Title: Mus musculus Acrbp – Acrosin-binding protein [Q3V140]

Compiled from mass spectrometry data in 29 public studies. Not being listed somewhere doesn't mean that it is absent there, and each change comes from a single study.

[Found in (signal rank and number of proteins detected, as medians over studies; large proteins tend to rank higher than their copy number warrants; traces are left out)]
- sperm | rank 17 of 4200 (3 studies, 7 to 98)
- testis | rank 290 of 4800 (10 studies, middle half 250 to 430)
- round spermatids | rank 340 of 6100 (2 studies, 66 to 610)
- femur | rank 760 of 6200 (1 study)
- forearm bone | rank 820 of 6400 (1 study)
- pelvis | rank 960 of 6100 (1 study)
- sciatic nerve | rank 2200 of 7200 (3 studies, 2200 to 4500)
- calvaria | rank 2100 of 4600 (1 study)
- gonadal white adipocytes | rank 2900 of 7600 (1 study)
- kidney | rank 3600 of 7500 (2 studies, 2700 to 4400)
- dorsal root ganglion | rank 4000 of 8800 (2 studies, 3400 to 4600)
- NIH-3T3 cells | rank 3400 of 5700 (1 study)
- epididymal white adipose tissue | rank 3900 of 5900 (2 studies, 3100 to 4700)
- somites | rank 4500 of 7500 (1 study)
- anterior presomitic mesoderm | rank 4700 of 7500 (1 study)
- posterior presomitic mesoderm | rank 4700 of 7400 (1 study)

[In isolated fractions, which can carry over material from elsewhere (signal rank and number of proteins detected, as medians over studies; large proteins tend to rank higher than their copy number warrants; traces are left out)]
- gonadal white adipocytes, culture medium | rank 1800 of 6900 (1 study)

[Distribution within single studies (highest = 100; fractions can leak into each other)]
- sciatic nerve 100, dorsal spinal cord 70, dorsal root ganglion 51

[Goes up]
- round spermatids vs late diplotene spermatocytes — sorted male germ cells from mouse testis — 1.8x (n=3)
- early pachytene vs zygotene spermatocytes — sorted male germ cells from mouse testis — 2.6x (n=3)

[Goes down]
- Tmem232 knockout vs wild type — sperm from the cauda epididymis of 8-week-old male mice — 2.8x (n=3)
- early diplotene vs late pachytene spermatocytes — sorted male germ cells from mouse testis — 1.6x (n=3)
- human aromatase overexpression (AROM+) vs wild type — testis of 11-month-old male mice — 1.7x (n=3)
- Mov10l1 conditional knockout vs littermate control — testes of adult mice — 6.8x (n=5)
- NHWD870 (4 mg/kg, 3 weeks) vs untreated — testis of six-week-old male C57 mice — 1.7x (n=3)